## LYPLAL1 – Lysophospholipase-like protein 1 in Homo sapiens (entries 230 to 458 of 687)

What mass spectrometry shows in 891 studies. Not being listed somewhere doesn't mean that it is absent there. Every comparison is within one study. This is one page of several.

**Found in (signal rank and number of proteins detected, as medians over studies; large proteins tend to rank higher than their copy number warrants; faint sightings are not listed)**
adrenal medulla	no. 1500 of 2400 (1 study)
medulloblastoma	no. 2700 of 7700 (2 studies, 1900 to 3600)
liver endothelial cells	no. 2900 of 8400 (1 study)
bronchial epithelial cells	no. 2300 of 5500 (1 study)
HEK293 cells	no. 2600 of 7100 (31 studies, middle half 2300 to 3100)
A549 cells	no. 2600 of 6900 (21 studies, middle half 2200 to 2900)
HPAC cells	no. 2500 of 6100 (1 study)
BT-474 cells	no. 2400 of 5800 (4 studies, 1800 to 3500)
SK-MEL-2 cells	no. 2600 of 6600 (1 study)
bronchial epithelial cells (Homo sapiens with Severe acute respiratory syndrome coronavirus 2)	no. 2300 of 5400 (1 study)
HEK293 Flp-In cells	no. 2900 of 8400 (1 study)
diffuse intrinsic pontine glioma cells	no. 1800 of 3300 (1 study)
THP-1 cells	no. 2400 of 5500 (14 studies, middle half 1700 to 3000)
SK-HEP-1 cells	no. 1900 of 3600 (1 study)
hippocampal graft (Homo sapiens with Mus musculus)	no. 2800 of 7600 (1 study)
H441 cells	no. 2800 of 7700 (2 studies, 2300 to 3400)
iPS cells	no. 2700 of 7100 (2 studies, 2600 to 2900)
keratinocytes	no. 1900 of 3700 (2 studies, 1900 to 2000)
RKO cells	no. 2700 of 7000 (5 studies, 2100 to 3400)
MCF-7 cells	no. 2600 of 6400 (20 studies, middle half 2000 to 3300)
prostate cancer cells	no. 3000 of 8400 (2 studies, 1900 to 4000)
U-87 MG cells	no. 2800 of 7400 (3 studies, 1200 to 3800)
AML cells	no. 2500 of 5800 (4 studies, 1900 to 3100)
induced regulatory T cells	no. 1900 of 3500 (1 study)
Huh7 xenograft tumor (Homo sapiens with Mus musculus)	no. 2200 of 4400 (1 study)
iris	no. 1700 of 2800 (1 study)
organotypic epidermis	no. 2700 of 6700 (1 study)
MDA-MB-468 cells	no. 2700 of 6700 (3 studies, 2600 to 3300)
BT12 cells	no. 1600 of 2400 (1 study)
LGG275 astrocytoma cells	no. 2400 of 5300 (1 study)
HEK293A cells	no. 2200 of 4400 (1 study)
SeAx cells	no. 1900 of 3500 (1 study)
visceral adipose tissue	no. 1600 of 2300 (1 study)
urothelial tumor cells	no. 2000 of 3700 (1 study)
AML blasts	no. 2500 of 5800 (2 studies, 2100 to 2900)
urothelial cells	no. 2900 of 7500 (1 study)
brain endothelial cells	no. 3100 of 8500 (1 study)
peripheral blood AML blasts	no. 2500 of 5500 (1 study)
Huh7 cells	no. 2800 of 7400 (9 studies, middle half 2200 to 3900)
iPSC-derived macrophages	no. 2200 of 4500 (4 studies, 1200 to 2900)
honeycomb cyst airway	no. 2000 of 3500 (1 study)
hepatic progenitor cells	no. 1900 of 3400 (1 study)
SW1463 cells	no. 3100 of 8600 (1 study)
Huh7 cells (Homo sapiens with MERS coronavirus)	no. 2800 of 6900 (1 study)
rectal cancer	no. 2100 of 4000 (1 study)
adipose tissue mast cells	no. 1800 of 3000 (1 study)
neural progenitor cells	no. 2900 of 7300 (3 studies, 2400 to 3700)
skin	no. 2200 of 4200 (6 studies, 1500 to 2600)
dermal fibroblasts	no. 2500 of 5700 (3 studies, 1300 to 3200)
hippocampus	no. 2200 of 4100 (2 studies, 1900 to 2500)
HEK293T cells (Homo sapiens with Severe acute respiratory syndrome coronavirus 2)	no. 2500 of 5200 (1 study)
glioma stem cells	no. 2900 of 7000 (1 study)
MOLM-13 cells	no. 3000 of 7600 (2 studies, 2900 to 3000)
renal proximal tubular epithelial cells	no. 3000 of 7500 (1 study)
SK-N-SH cells (Homo sapiens with Severe acute respiratory syndrome coronavirus 2)	no. 2300 of 4600 (1 study)
myospheres	no. 1700 of 2500 (1 study)
granulosa cells	no. 2600 of 5700 (1 study)
renal proximal tubular epithelial cells (Homo sapiens with BK polyomavirus)	no. 3000 of 7500 (1 study)
SKM-1 cells	no. 2600 of 6000 (1 study)
Huh7 cells (Homo sapiens with SARS coronavirus)	no. 2700 of 6500 (1 study)
MM.1S cells	no. 2600 of 5900 (7 studies, 2100 to 3300)
ChiPS4 cells	no. 2100 of 3900 (1 study)
SK-N-BE(2)-C cells	no. 2400 of 4700 (1 study)
HAP1 cells	no. 2900 of 7100 (10 studies, middle half 2500 to 3700)
bone marrow stromal stem cells	no. 2100 of 3700 (1 study)
iPSC-derived neural cells	no. 3100 of 8300 (1 study)
neutrophils	no. 2200 of 3900 (2 studies, 1800 to 2600)
A549-hACE2 cells	no. 2800 of 6700 (1 study)
stratum corneum	no. 2100 of 3500 (1 study)
SH-SY5Y cells	no. 3000 of 7500 (11 studies, middle half 2600 to 3200)
MV4-11 cells	no. 2900 of 7000 (4 studies, 1400 to 3500)
high-grade glioma	no. 2000 of 3500 (2 studies, 1300 to 2800)
anus	no. 1800 of 2600 (1 study)
lung tumor	no. 2600 of 5700 (4 studies, 2300 to 2900)
NLF cells	no. 2100 of 3600 (1 study)
HCT-15 cells	no. 2600 of 5400 (1 study)
SW480 and SW620 cells	no. 2100 of 3700 (1 study)
valve interstitial cells	no. 3100 of 7600 (1 study)
HepG2 cells	no. 3100 of 7700 (13 studies, middle half 2400 to 3200)
colon	no. 2300 of 4400 (6 studies, 750 to 2800)
bone marrow mesenchymal progenitor cells	no. 2100 of 3500 (1 study)
colorectal cancer organoids	no. 2800 of 6300 (2 studies, 1900 to 3800)
femoral artery	no. 2100 of 3600 (1 study)
Ramos cells	no. 2700 of 5500 (4 studies, 1000 to 2900)
HFF-1 cells	no. 2900 of 6500 (2 studies, 2200 to 3600)
SD-1 cells	no. 2700 of 5700 (1 study)
THP-1 cells (Homo sapiens with Semliki Forest virus)	no. 2500 of 4900 (1 study)
patient-derived tumoroids	no. 2900 of 6600 (1 study)
aortic valve	no. 2200 of 3800 (1 study)
temporal cortex	no. 2500 of 4800 (2 studies, 2000 to 3000)
RPMI-8226 cells	no. 2800 of 6200 (2 studies, 2400 to 3300)
C3A cells	no. 2100 of 3400 (1 study)
Hs 578T cells	no. 2700 of 5500 (1 study)
iPSC-derived cardiomyocytes	no. 2800 of 6000 (5 studies, 1400 to 2800)
regulatory T cells	no. 2000 of 3100 (1 study)
conventional CD4+ T cells	no. 2000 of 3000 (1 study)
SIG-M5 cells	no. 2700 of 5800 (1 study)
HEL cells	no. 2700 of 5500 (1 study)
intestinal organoid monolayers (Homo sapiens with microbial community)	no. 2900 of 6300 (1 study)
aortic endothelial cells	no. 2800 of 6100 (2 studies, 2500 to 3200)
Burkitt lymphoma tumor	no. 2500 of 4900 (1 study)
COR-L24 cells	no. 3300 of 8500 (1 study)
colorectal tumor	no. 2600 of 5100 (4 studies, 2200 to 3500)
Huh1 cells	no. 2800 of 5900 (2 studies, 2500 to 3000)
SK-MEL-28 cells	no. 3800 of 11000 (1 study)
iPSC-derived neurons	no. 3000 of 6900 (5 studies, 1500 to 5100)
A549-hACE2 cells (Homo sapiens with Severe acute respiratory syndrome coronavirus 2)	no. 3000 of 6700 (1 study)
EBC-1 cells	no. 3100 of 7100 (1 study)
CD34+ hematopoietic stem/progenitor cells	no. 3000 of 7000 (1 study)
skin mast cells	no. 2000 of 2900 (1 study)
SW480 cells	no. 3100 of 7400 (6 studies, 2600 to 5100)
CD3+ T cells	no. 2000 of 3100 (1 study)
A-498 cells	no. 3100 of 7400 (1 study)
T-REx-293 cells	no. 3100 of 7100 (2 studies, 2300 to 3900)
HPNE cells	no. 2600 of 4900 (1 study)
UPMM2 cells	no. 2000 of 3000 (1 study)
cardiac microtissue	no. 2100 of 3300 (1 study)
SUP-T1 cells	no. 2100 of 3100 (1 study)
esophagus	no. 2800 of 5900 (2 studies, 2100 to 3600)
T cells	no. 2600 of 5100 (3 studies, 1800 to 2800)
OCI-AML3 cells	no. 2600 of 5100 (2 studies, 2100 to 3100)
parietal cortex	no. 2300 of 3700 (1 study)
lentoid bodies	no. 3500 of 8700 (1 study)
tumor pericytes	no. 2800 of 5600 (1 study)
urothelial tumoroids	no. 2300 of 3800 (1 study)
induced pluripotent stem cells	no. 3300 of 7700 (11 studies, middle half 2900 to 3400)
GP2d cells	no. 2900 of 6200 (1 study)
KG-1 cells	no. 2900 of 6000 (1 study)
LNCaP AI cells	no. 3100 of 6700 (1 study)
Kasumi-1 cells	no. 2700 of 5000 (2 studies, 2400 to 2900)
kidney organoids	no. 2400 of 4200 (1 study)
OE19 cells	no. 2100 of 3200 (1 study)
BT-549 cells	no. 3100 of 7000 (3 studies, 2400 to 4200)
ARPE-19 cells	no. 3000 of 6600 (2 studies, 1900 to 4200)
HT-1080 cells	no. 2700 of 5000 (5 studies, 1900 to 3500)
hESC-derived organoids	no. 3200 of 7200 (1 study)
MEL202 R625G-DEG cells	no. 3300 of 7900 (1 study)
SNU-C5 cells (Homo sapiens with Escherichia coli)	no. 3600 of 9100 (1 study)
vertebra bone marrow	no. 2800 of 5400 (1 study)
NCI-H2030 cells	no. 2800 of 5600 (2 studies, 2700 to 2900)
colon mucosa	no. 2600 of 4600 (2 studies, 2400 to 2700)
skeletal muscle myotubes	no. 2300 of 3600 (1 study)
MDA-MB-231 cells	no. 2900 of 6000 (16 studies, middle half 2600 to 3400)
LS1034 cells	no. 3400 of 7900 (1 study)
neural stem cells	no. 3500 of 8400 (2 studies, 2400 to 4600)
nasal epithelium ALI culture	no. 2500 of 4300 (1 study)
MIA PaCa-2 cells	no. 3000 of 6100 (9 studies, middle half 2200 to 3200)
nasal epithelium ALI culture (Homo sapiens with Severe acute respiratory syndrome coronavirus 2)	no. 2500 of 4300 (1 study)
urinary bladder	no. 2600 of 4600 (1 study)
U2OS cells	no. 3400 of 7700 (4 studies, 1800 to 4400)
RPE1 cells	no. 2700 of 5100 (2 studies, 2700 to 2800)
HT-29 cells	no. 3500 of 8300 (4 studies, 2600 to 4400)
coronary artery endothelial cells	no. 2700 of 4800 (2 studies, 2300 to 3000)
temporal lobe	no. 2400 of 3800 (1 study)
stem cell-derived cerebral organoids	no. 2900 of 5600 (1 study)
proximal tubular epithelial cells	no. 3100 of 6400 (1 study)
stem cell-derived islets	no. 2600 of 4700 (1 study)
SW620 cells	no. 3200 of 6800 (3 studies, 3000 to 3600)
acute myeloid leukemia cells	no. 2500 of 4300 (1 study)
Caki-2 cells	no. 2200 of 3300 (1 study)
LX-2 cells	no. 3300 of 7300 (2 studies, 3000 to 3600)
iPSC-derived cardiac cells	no. 3200 of 6800 (1 study)
SNU-C5 cells	no. 3500 of 8000 (1 study)
gastric cancer cell lines	no. 3400 of 7500 (1 study)
A549 cells (Homo sapiens with Severe acute respiratory syndrome coronavirus 2)	no. 2700 of 4500 (3 studies, 2200 to 3500)
pancreatic stroma	no. 2900 of 5300 (1 study)
blood neutrophils	no. 2400 of 3800 (5 studies, 1700 to 3000)
HaCaT cells	no. 3300 of 7100 (4 studies, 1300 to 4200)
myoblasts (Homo sapiens with Zika virus)	no. 2300 of 3300 (1 study)
KM12SM cells	no. 3300 of 6700 (1 study)
MelJuso cells	no. 2300 of 3400 (1 study)
U1 cells (Homo sapiens with Human immunodeficiency virus 1)	no. 3200 of 6400 (1 study)
SK-OV-3 cells	no. 2800 of 4800 (1 study)
IMR-90 cells	no. 3500 of 7500 (1 study)
LPS141 cells	no. 3300 of 6600 (1 study)
PNT1A cells	no. 2900 of 5300 (1 study)
myoblasts	no. 2300 of 3400 (1 study)
induced hepatocytes	no. 3100 of 5900 (1 study)
pelvis bone marrow	no. 3000 of 5500 (1 study)
Caco-2 cells	no. 2900 of 5200 (5 studies, 1700 to 4000)
DKFZ-BT66 cells	no. 3100 of 5700 (1 study)
H4 cells	no. 2900 of 5100 (1 study)
telencephalic organoids	no. 3100 of 5900 (1 study)
HK-2 cells (Homo sapiens with Severe acute respiratory syndrome coronavirus 2)	no. 2700 of 4300 (1 study)
brain microvascular endothelial cells	no. 2900 of 5100 (4 studies, 2100 to 4400)
retinal pigment epithelium	no. 3400 of 7100 (1 study)
CHME3 cells	no. 2500 of 3800 (1 study)
intermediate monocytes	no. 2600 of 4100 (1 study)
skull bone marrow	no. 2700 of 4300 (1 study)
THP-1 macrophages (Homo sapiens with Vaccinia virus)	no. 3500 of 7200 (1 study)
OCI-AML2 cells	no. 3000 of 5200 (2 studies, 2900 to 3000)
OCI-AML5 cells	no. 3200 of 5900 (1 study)
D283 Med cells	no. 4000 of 9600 (1 study)
premotor cortex	no. 2500 of 3700 (1 study)
iPSC-derived myoblasts	no. 3100 of 5700 (1 study)
Ewing sarcoma cells	no. 3600 of 7300 (1 study)
BT40 cells	no. 2800 of 4600 (1 study)
KM12C cells	no. 3400 of 6800 (1 study)
GAMG cells	no. 3500 of 7000 (2 studies, 3300 to 3600)
BT-20 cells	no. 3200 of 6000 (2 studies, 1400 to 5100)
HepAD38 cells	no. 2800 of 4400 (1 study)
Huh7 cells (Homo sapiens with Severe acute respiratory syndrome coronavirus 2)	no. 3200 of 5900 (2 studies, 2600 to 3800)
A431 cells	no. 3300 of 6200 (2 studies, 2200 to 4400)
U251 cells	no. 3400 of 6600 (2 studies, 3200 to 3700)
ovarian tumor	no. 3600 of 7300 (3 studies, 2800 to 4100)
endothelial cells	no. 2800 of 4300 (1 study)
mesangial cells	no. 3500 of 6800 (1 study)
PLB-985 cells	no. 3300 of 5900 (1 study)
testis	no. 3200 of 5700 (1 study)
OE33 cells	no. 2900 of 4600 (2 studies, 2200 to 3600)
NCI-H1568 cells	no. 3600 of 7200 (1 study)
N/TERT-1 keratinocytes	no. 3600 of 6900 (1 study)
A549 cells (Homo sapiens with Simian adenovirus Y25 with Severe acute respiratory syndrome coronavirus 2)	no. 3400 of 6400 (1 study)
KYSE-270 cells	no. 4000 of 8300 (1 study)
colon cancer cells	no. 3400 of 6100 (1 study)
SK-N-BE(2) cells (Homo sapiens with Human alphaherpesvirus 3)	no. 3300 of 5600 (1 study)
pancreatic neuroendocrine neoplasm	no. 3600 of 7000 (1 study)
cardiac fibroblasts	no. 2800 of 3900 (1 study)
ME-1 cells	no. 3300 of 5800 (1 study)
KMS-34 cells	no. 3000 of 4700 (1 study)
carotid atherosclerotic plaque	no. 2900 of 4400 (1 study)
MUTZ-3 cells	no. 2800 of 4200 (1 study)
SCC13 cells	no. 2900 of 4400 (1 study)
cervical squamous cell carcinoma cells	no. 3500 of 6300 (1 study)
bile duct	no. 3000 of 4600 (1 study)
iPSC-derived endothelial cells	no. 3600 of 6700 (1 study)
Caco-2 cells (Homo sapiens with Severe acute respiratory syndrome coronavirus 2)	no. 3500 of 6300 (2 studies, 3200 to 3800)
HaCaT cells (Homo sapiens with Human alphaherpesvirus 1)	no. 3400 of 5800 (1 study)
embryonic stem cells	no. 4000 of 8100 (4 studies, 2300 to 4100)